Title: hspa4b – Heat shock 70 kDa protein 4 in Danio rerio

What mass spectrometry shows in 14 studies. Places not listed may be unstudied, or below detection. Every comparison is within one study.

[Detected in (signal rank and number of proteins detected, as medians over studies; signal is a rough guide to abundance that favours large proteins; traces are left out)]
  sperm | no. 170 of 4700 (1 study)
  PAC2 cells | no. 330 of 6400 (1 study)
  liver | no. 470 of 5200 (1 study)
  larva | no. 400 of 3700 (2 studies, 260 to 550)
  testis | no. 320 of 1100 (1 study)
  embryo | no. 440 of 1500 (1 study)
  larval trunk | no. 960 of 5700 (1 study)
  atrium | no. 980 of 5300 (1 study)
  ventricle | no. 980 of 5000 (1 study)
  endothelial cells | no. 820 of 2000 (1 study)
  heart atrium | no. 540 of 830 (1 study)
  eye | no. 1000 of 2700 (1 study)
  heart | no. 710 of 1200 (1 study)
  gastrointestinal tract | no. 880 of 1700 (1 study)